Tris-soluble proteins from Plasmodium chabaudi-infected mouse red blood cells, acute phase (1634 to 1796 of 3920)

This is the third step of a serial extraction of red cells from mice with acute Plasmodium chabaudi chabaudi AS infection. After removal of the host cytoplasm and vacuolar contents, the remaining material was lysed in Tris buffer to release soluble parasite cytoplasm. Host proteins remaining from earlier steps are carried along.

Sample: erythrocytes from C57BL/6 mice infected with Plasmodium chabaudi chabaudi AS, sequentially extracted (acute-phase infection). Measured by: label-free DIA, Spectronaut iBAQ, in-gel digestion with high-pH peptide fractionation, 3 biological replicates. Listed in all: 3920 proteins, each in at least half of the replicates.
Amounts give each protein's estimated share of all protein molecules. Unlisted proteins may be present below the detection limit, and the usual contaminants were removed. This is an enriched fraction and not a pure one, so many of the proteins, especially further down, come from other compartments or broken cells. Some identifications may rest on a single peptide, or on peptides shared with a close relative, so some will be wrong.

1634. Growth hormone-inducible transmembrane protein (Ghitm) from Mus musculus — 21 ppm, annotated in: mitochondrion
1635. pre-mRNA-splicing factor CEF1, putative (PCHAS_0517500) from Plasmodium chabaudi — 21 ppm
1636. translation initiation factor SUI1, putative (PCHAS_1425700) from Plasmodium chabaudi — 21 ppm
1637. BSD domain-containing protein 1 (Bsdc1) from Mus musculus — 21 ppm
1638. RNA (uracil-5-)methyltransferase, putative (PCHAS_0931400) from Plasmodium chabaudi — 21 ppm
1639. 28 kDa heat- and acid-stable phosphoprotein (Pdap1) from Mus musculus — 21 ppm
1640. Platelet glycoprotein IX (Gp9) from Mus musculus — 21 ppm, annotated in: membrane
1641. UDP-N-acetylglucosamine--peptide N-acetylglucosaminyltransferase 110 kDa subunit (Ogt) from Mus musculus — 21 ppm, annotated in: cytoplasm and nucleus
1642. Transport and Golgi organization 2 homolog (Tango2) from Mus musculus — 21 ppm, annotated in: cytoplasm and mitochondrion
1643. LIM and SH3 domain protein 1 (Lasp1) from Mus musculus — 21 ppm, seen in 2 of 3, annotated in: cytoplasm and cell cortex
1644. U3 small nucleolar RNA-associated protein 12, putative (PCHAS_1315100) from Plasmodium chabaudi — 21 ppm
1645. Vesicle-associated membrane protein 3 (Vamp3) from Mus musculus — 21 ppm, annotated in: early endosome membrane and recycling endosome membrane
1646. Coatomer subunit delta (Arcn1) from Mus musculus — 21 ppm, annotated in: cytoplasm and Golgi
1647. serine repeat antigen 3, putative (PCHAS_0307100) from Plasmodium chabaudi — 20 ppm
1648. Large ribosomal subunit protein mL44 (Mrpl44) from Mus musculus — 20 ppm, annotated in: mitochondrion
1649. DnaJ protein, putative (PCHAS_1238600) from Plasmodium chabaudi — 20 ppm
1650. Inosine-5'-monophosphate dehydrogenase 2 (Impdh2) from Mus musculus — 20 ppm, annotated in: cytoplasm and nucleus
1651. COP9 signalosome complex subunit 8 (Cops8) from Mus musculus — 20 ppm, annotated in: cytoplasm and nucleus
1652. Hypoxanthine-guanine phosphoribosyltransferase (Hprt1) from Mus musculus — 20 ppm, annotated in: cytoplasm
1653. 2-iminobutanoate/2-iminopropanoate deaminase (Rida) from Mus musculus — 20 ppm, seen in 2 of 3, annotated in: cytoplasm and nucleus
1654. Prolyl endopeptidase (Prep) from Mus musculus — 20 ppm, annotated in: cytoplasm
1655. Endoplasmic reticulum junction formation protein lunapark (Lnpk) from Mus musculus — 20 ppm, annotated in: endoplasmic reticulum
1656. MICOS complex subunit Mic19 (Chchd3) from Mus musculus — 20 ppm, annotated in: mitochondrion and cytoplasm
1657. GTPase-activating protein and VPS9 domain-containing protein 1 (Gapvd1) from Mus musculus — 20 ppm, annotated in: membrane and endosome
1658. Hexokinase-2 (Hk2) from Mus musculus — 20 ppm, seen in 2 of 3, annotated in: mitochondrion and cytoplasm
1659. Dihydropyrimidinase-related protein 2 (Dpysl2) from Mus musculus — 20 ppm, seen in 2 of 3, annotated in: cytoplasm and cytosol
1660. Calpain-5 (Capn5) from Mus musculus — 20 ppm
1661. Disks large-associated protein 4 (Dlgap4) from Mus musculus — 20 ppm, annotated in: membrane
1662. Peroxisomal trans-2-enoyl-CoA reductase (Pecr) from Mus musculus — 20 ppm, annotated in: peroxisome
1663. Armadillo repeat-containing protein 1 (Armc1) from Mus musculus — 20 ppm, annotated in: cytoplasm and mitochondrion
1664. Vasodilator-stimulated phosphoprotein (Vasp) from Mus musculus — 20 ppm, seen in 2 of 3, annotated in: cytoplasm and cytoskeleton
1665. Tryptophan--tRNA ligase, cytoplasmic (Wars1) from Mus musculus — 20 ppm, annotated in: cytoplasm
1666. GTPase HRas (Hras) from Mus musculus — 20 ppm, annotated in: cell membrane and Golgi
1667. U4/U6 snRNA-associated-splicing factor, putative (PCHAS_0822100) from Plasmodium chabaudi — 20 ppm
1668. TatD-like deoxyribonuclease, putative (PCHAS_0200200) from Plasmodium chabaudi — 20 ppm
1669. Malectin (Mlec) from Mus musculus — 20 ppm, annotated in: endoplasmic reticulum
1670. arginyl-tRNA--protein transferase, putative (PCHAS_0311900) from Plasmodium chabaudi — 20 ppm
1671. Unconventional myosin-Ig (Myo1g) from Mus musculus — 20 ppm, annotated in: cell membrane and cell projection
1672. AAA family ATPase, putative (PCHAS_0804900) from Plasmodium chabaudi — 20 ppm, seen in 2 of 3
1673. P2X purinoceptor 1 (P2rx1) from Mus musculus — 20 ppm, annotated in: cell membrane
1674. CSTF domain-containing protein, putative (PCHAS_0834100) from Plasmodium chabaudi — 20 ppm
1675. Porimin (Tmem123) from Mus musculus — 20 ppm, seen in 2 of 3, annotated in: membrane
1676. Proteasomal ubiquitin receptor ADRM1 (Adrm1) from Mus musculus — 20 ppm, annotated in: cytoplasm and nucleus
1677. Mitogen-activated protein kinase 14 (Mapk14) from Mus musculus — 20 ppm, seen in 2 of 3, annotated in: cytoplasm and nucleus
1678. conserved Plasmodium protein, unknown function (PCHAS_1363300) from Plasmodium chabaudi — 20 ppm
1679. conserved protein, unknown function (PCHAS_0606400) from Plasmodium chabaudi — 20 ppm
1680. Small ribosomal subunit protein uS5m (Mrps5) from Mus musculus — 20 ppm, annotated in: mitochondrion
1681. Derlin-1 (Derl1) from Mus musculus — 19 ppm, annotated in: endoplasmic reticulum
1682. Heterogeneous nuclear ribonucleoprotein U (Hnrnpu) from Mus musculus — 19 ppm, annotated in: nucleus and chromosome
1683. Sodium-dependent serotonin transporter (Slc6a4) from Mus musculus — 19 ppm, annotated in: cell membrane and endomembrane system
1684. ADP-ribosylation factor-like protein 1 (Arl1) from Mus musculus — 19 ppm, annotated in: Golgi and membrane
1685. 2-methoxy-6-polyprenyl-1,4-benzoquinol methylase, mitochondrial, putative (PCHAS_0304900) from Plasmodium chabaudi — 19 ppm
1686. ATP-dependent RNA helicase A (Dhx9) from Mus musculus — 19 ppm, annotated in: nucleus and nucleoplasm
1687. NADH dehydrogenase [ubiquinone] 1 alpha subcomplex subunit 10, mitochondrial (Ndufa10) from Mus musculus — 19 ppm, annotated in: mitochondrion
1688. Large ribosomal subunit protein uL3m (Mrpl3) from Mus musculus — 19 ppm, annotated in: mitochondrion
1689. Ran GTPase-activating protein 1 (Rangap1) from Mus musculus — 19 ppm, annotated in: cytoplasm and nucleus
1690. Magnesium-dependent phosphatase 1 (Mdp1) from Mus musculus — 19 ppm
1691. Serine incorporator 1 (Serinc1) from Mus musculus — 19 ppm, annotated in: endoplasmic reticulum
1692. Striatin (Strn) from Mus musculus — 19 ppm, annotated in: cytoplasm and membrane
1693. phosphoinositide-binding protein, putative (PCHAS_0619900) from Plasmodium chabaudi — 19 ppm
1694. Frataxin, mitochondrial (Fxn) from Mus musculus — 19 ppm, annotated in: mitochondrion and cytoplasm
1695. NADH dehydrogenase [ubiquinone] 1 alpha subcomplex subunit 12 (Ndufa12) from Mus musculus — 19 ppm, annotated in: mitochondrion
1696. nucleoside transporter 1, putative (PCHAS_1364700) from Plasmodium chabaudi — 19 ppm
1697. Dynamin-1-like protein (Dnm1l) from Mus musculus — 19 ppm, annotated in: cytoplasm and cytosol
1698. sodium-dependent phosphate transporter, putative (PCHAS_1358900) from Plasmodium chabaudi — 19 ppm
1699. DNA-binding chaperone, putative (PCHAS_1434500) from Plasmodium chabaudi — 19 ppm
1700. Peptidyl-tRNA hydrolase 2, mitochondrial (Ptrh2) from Mus musculus — 19 ppm, annotated in: mitochondrion
1701. fam-a protein (PCHAS_0938321) from Plasmodium chabaudi — 19 ppm
1702. Mitochondrial amidoxime reducing component 2 (Mtarc2) from Mus musculus — 19 ppm, annotated in: mitochondrion and peroxisome
1703. splicing factor 1, putative (PCHAS_1341700) from Plasmodium chabaudi — 19 ppm
1704. Synaptophysin-like protein 1 (Sypl1) from Mus musculus — 19 ppm, annotated in: cytoplasmic vesicle membrane and melanosome
1705. ADP-ribose glycohydrolase MACROD1 (Macrod1) from Mus musculus — 19 ppm, annotated in: nucleus
1706. mediator of RNA polymerase II transcription subunit 10, putative (PCHAS_0805100) from Plasmodium chabaudi — 19 ppm
1707. deoxyhypusine hydroxylase, putative (PCHAS_1403000) from Plasmodium chabaudi — 19 ppm
1708. Sarcoplasmic/endoplasmic reticulum calcium ATPase 2 (Atp2a2) from Mus musculus — 19 ppm, annotated in: endoplasmic reticulum and sarcoplasmic reticulum membrane
1709. haloacid dehalogenase-like hydrolase, putative (PCHAS_0837700) from Plasmodium chabaudi — 19 ppm
1710. Casein kinase I isoform gamma-2 (Csnk1g2) from Mus musculus — 19 ppm, seen in 2 of 3, annotated in: cytoplasm and cell cortex
1711. Atlastin-1 (Atl1) from Mus musculus — 19 ppm, annotated in: endoplasmic reticulum and Golgi
1712. Ubiquitin thioesterase OTUB1 (Otub1) from Mus musculus — 19 ppm, annotated in: cytoplasm
1713. Protein MIX23 (Mix23) from Mus musculus — 19 ppm
1714. Ubiquitin-conjugating enzyme E2 K (Ube2k) from Mus musculus — 19 ppm, annotated in: cytoplasm
1715. transcription elongation factor SPT6, putative (PCHAS_1036800) from Plasmodium chabaudi — 19 ppm
1716. START domain-containing protein 10 (Stard10) from Mus musculus — 19 ppm, annotated in: cell projection and cilium
1717. RNA-binding protein, putative (PCHAS_1346100) from Plasmodium chabaudi — 19 ppm
1718. SNARE protein, putative (PCHAS_1244900) from Plasmodium chabaudi — 19 ppm
1719. peptidyl-prolyl cis-trans isomerase, putative (PCHAS_1226400) from Plasmodium chabaudi — 19 ppm
1720. DNA mismatch repair protein MSH6, putative (PCHAS_1104800) from Plasmodium chabaudi — 19 ppm
1721. histone-arginine methyltransferase CARM1, putative (PCHAS_1427800) from Plasmodium chabaudi — 19 ppm
1722. DNA-binding protein, putative (PCHAS_1442100) from Plasmodium chabaudi — 18 ppm
1723. Haptoglobin (Hp) from Mus musculus — 18 ppm, seen in 2 of 3, annotated in: secreted
1724. Septin-7 (Septin7) from Mus musculus — 18 ppm, annotated in: cytoplasm and chromosome
1725. HECT-like E3 ubiquitin ligase, putative (PCHAS_0933500) from Plasmodium chabaudi — 18 ppm
1726. splicing factor 3A subunit 3, putative (PCHAS_0825900) from Plasmodium chabaudi — 18 ppm
1727. Prostaglandin G/H synthase 1 (Ptgs1) from Mus musculus — 18 ppm, annotated in: microsome membrane and endoplasmic reticulum
1728. Src kinase-associated phosphoprotein 2 (Skap2) from Mus musculus — 18 ppm, annotated in: cytoplasm
1729. Eukaryotic translation initiation factor 4 gamma 2 (Eif4g2) from Mus musculus — 18 ppm
1730. Lipoyl synthase, mitochondrial (Lias) from Mus musculus — 18 ppm, annotated in: mitochondrion
1731. Alpha-centractin (Actr1a/Actr1b) from Mus musculus — 18 ppm, seen in 2 of 3, annotated in: cytoplasm and cytoskeleton
1732. Single-stranded DNA-binding protein, mitochondrial (Ssbp1) from Mus musculus — 18 ppm, annotated in: mitochondrion
1733. Heat shock protein 105 kDa (Hsph1) from Mus musculus — 18 ppm, annotated in: cytoplasm and nucleus
1734. Cytokine receptor-like factor 3 (Crlf3) from Mus musculus — 18 ppm, annotated in: cytoplasm
1735. Muscleblind-like protein 1 (Mbnl1) from Mus musculus — 18 ppm, annotated in: nucleus and cytoplasm
1736. Haloacid dehalogenase-like hydrolase domain-containing protein 2 (Hdhd2) from Mus musculus — 18 ppm
1737. TBC1 domain family member 24 (Tbc1d24) from Mus musculus — 18 ppm, annotated in: cell membrane and cytoplasm
1738. FYVE and coiled-coil domain-containing protein, putative (PCHAS_1327000) from Plasmodium chabaudi — 18 ppm
1739. Aminoacyl tRNA synthase complex-interacting multifunctional protein 2 (Aimp2) from Mus musculus — 18 ppm, annotated in: cytoplasm and cytosol
1740. LYR motif-containing protein 4 (Lyrm4) from Mus musculus — 18 ppm, seen in 2 of 3, annotated in: mitochondrion and nucleus
1741. centrosomal protein CEP120, putative (PCHAS_1104000) from Plasmodium chabaudi — 18 ppm
1742. Phospholipid-transporting ATPase IA (Atp8a1) from Mus musculus — 18 ppm, annotated in: cytoplasmic vesicle and secretory vesicle
1743. conserved protein, unknown function (PCHAS_1033900) from Plasmodium chabaudi — 18 ppm
1744. Guanine nucleotide-binding protein subunit alpha-13 (Gna13) from Mus musculus — 18 ppm, annotated in: membrane and melanosome
1745. FH1/FH2 domain-containing protein 1 (Fhod1) from Mus musculus — 18 ppm, annotated in: cytoplasm and cytosol
1746. ras-related protein Rab-5A, putative (PCHAS_0310200) from Plasmodium chabaudi — 18 ppm
1747. Erbin (Erbin) from Mus musculus — 18 ppm, annotated in: cell junction and hemidesmosome
1748. Serine protease inhibitor A3K (Serpina3k) from Mus musculus — 18 ppm, annotated in: secreted
1749. conserved Plasmodium protein, unknown function (PCHAS_1021500) from Plasmodium chabaudi — 18 ppm
1750. conserved protein, unknown function (PCHAS_0618200) from Plasmodium chabaudi — 18 ppm
1751. U3 small nucleolar RNA-associated protein 13, putative (PCHAS_1212200) from Plasmodium chabaudi — 18 ppm
1752. Protein LYRIC (Mtdh) from Mus musculus — 18 ppm, annotated in: endoplasmic reticulum and nucleus
1753. conserved protein, unknown function (PCHAS_0920400) from Plasmodium chabaudi — 18 ppm
1754. Methylthioribose-1-phosphate isomerase (Mri1) from Mus musculus — 18 ppm, annotated in: cytoplasm and nucleus
1755. Inorganic pyrophosphatase (Ppa1) from Mus musculus — 18 ppm, annotated in: cytoplasm
1756. Tyrosine-protein phosphatase non-receptor type 6 (Ptpn6) from Mus musculus — 18 ppm, annotated in: cytoplasm and nucleus
1757. conserved protein, unknown function (PCHAS_1107100) from Plasmodium chabaudi — 18 ppm
1758. ADP-ribosylation factor-like protein 2 (Arl2) from Mus musculus — 18 ppm, seen in 2 of 3, annotated in: mitochondrion and cytoplasm
1759. Leucine-rich repeat flightless-interacting protein 2 (Lrrfip2) from Mus musculus — 18 ppm
1760. Tetratricopeptide repeat protein 7B (Ttc7b) from Mus musculus — 18 ppm, annotated in: cytoplasm and cytosol
1761. Sepiapterin reductase (Spr) from Mus musculus — 18 ppm, annotated in: cytoplasm
1762. Oxaloacetate tautomerase Fahd2a, mitochondrial (Fahd2a) from Mus musculus — 18 ppm, annotated in: mitochondrion
1763. Thioredoxin, mitochondrial (Txn2) from Mus musculus — 18 ppm, annotated in: mitochondrion
1764. Ubiquitin-associated and SH3 domain-containing protein B (Ubash3b) from Mus musculus — 18 ppm, seen in 2 of 3, annotated in: cytoplasm and nucleus
1765. Methionine aminopeptidase 1D, mitochondrial (Metap1d) from Mus musculus — 17 ppm, annotated in: mitochondrion
1766. Charged multivesicular body protein 2a (Chmp2a) from Mus musculus — 17 ppm, annotated in: late endosome membrane and cytoplasm
1767. thioredoxin 2, putative (PCHAS_1362600) from Plasmodium chabaudi — 17 ppm
1768. V-type proton ATPase 116 kDa subunit a 1 (Atp6v0a1) from Mus musculus — 17 ppm, annotated in: cytoplasmic vesicle and clathrin-coated vesicle membrane
1769. Methylmalonic aciduria type A homolog, mitochondrial (Mmaa) from Mus musculus — 17 ppm, annotated in: mitochondrion and cytoplasm
1770. Fatty acid-binding protein 5 (Fabp5) from Mus musculus — 17 ppm, annotated in: cytoplasm and nucleus
1771. Large ribosomal subunit protein uL29m (Mrpl47) from Mus musculus — 17 ppm, annotated in: mitochondrion
1772. Integrin beta-2 (Itgb2) from Mus musculus — 17 ppm, annotated in: cell membrane and membrane raft
1773. Sorting nexin-15 (Snx15) from Mus musculus — 17 ppm, annotated in: cytoplasm and membrane
1774. methionine aminopeptidase 2, putative (PCHAS_1011100) from Plasmodium chabaudi — 17 ppm
1775. tubulin-specific chaperone, putative (PCHAS_0808720) from Plasmodium chabaudi — 17 ppm
1776. ATP-dependent RNA helicase DDX1, putative (PCHAS_1236900) from Plasmodium chabaudi — 17 ppm
1777. serine/threonine protein phosphatase 7, putative (PCHAS_1020900) from Plasmodium chabaudi — 17 ppm
1778. Apoptosis-associated speck-like protein containing a CARD (Pycard) from Mus musculus — 17 ppm, annotated in: cytoplasm and inflammasome
1779. Signal peptidase complex catalytic subunit SEC11C (Sec11c) from Mus musculus — 17 ppm, annotated in: endoplasmic reticulum
1780. fam-a protein (PCHAS_1041400) from Plasmodium chabaudi — 17 ppm, seen in 2 of 3
1781. RNA transcription, translation and transport factor protein, putative (PCHAS_0909200) from Plasmodium chabaudi — 17 ppm
1782. Ras-related GTP-binding protein A (Rraga) from Mus musculus — 17 ppm, annotated in: cytoplasm and nucleus
1783. hydrolase, putative (PCHAS_1454300) from Plasmodium chabaudi — 17 ppm
1784. Protein canopy homolog 4 (Cnpy4) from Mus musculus — 17 ppm, annotated in: secreted
1785. Large ribosomal subunit protein mL48 (Mrpl48) from Mus musculus — 17 ppm, annotated in: mitochondrion
1786. ADP-ribosylation factor 4 (Arf4) from Mus musculus — 17 ppm, annotated in: Golgi and membrane
1787. Rab3 GTPase-activating protein catalytic subunit (Rab3gap1) from Mus musculus — 17 ppm, annotated in: cytoplasm and endoplasmic reticulum
1788. Neurolysin, mitochondrial (Nln) from Mus musculus — 17 ppm, annotated in: mitochondrion and cytoplasm
1789. Cytoplasmic aconitate hydratase (Aco1) from Mus musculus — 17 ppm, annotated in: cytoplasm and cytosol
1790. N-acetylneuraminate-9-phosphate synthase (Nans) from Mus musculus — 17 ppm, annotated in: cytoplasm
1791. Multiple inositol polyphosphate phosphatase 1 (Minpp1) from Mus musculus — 17 ppm, annotated in: endoplasmic reticulum and secreted
1792. DnaJ homolog subfamily B member 6 (Dnajb6) from Mus musculus — 17 ppm, annotated in: cytoplasm and perinuclear region
1793. B-cell receptor-associated protein 31 (Bcap31) from Mus musculus — 17 ppm, annotated in: endoplasmic reticulum
1794. LITAF-like zinc finger protein, putative (PCHAS_0615000) from Plasmodium chabaudi — 17 ppm
1795. Vesicle transport protein GOT1B (Golt1b) from Mus musculus — 17 ppm, annotated in: Golgi
1796. Glutathione S-transferase Mu 1 (Gstm1) from Mus musculus — 17 ppm, seen in 2 of 3, annotated in: cytoplasm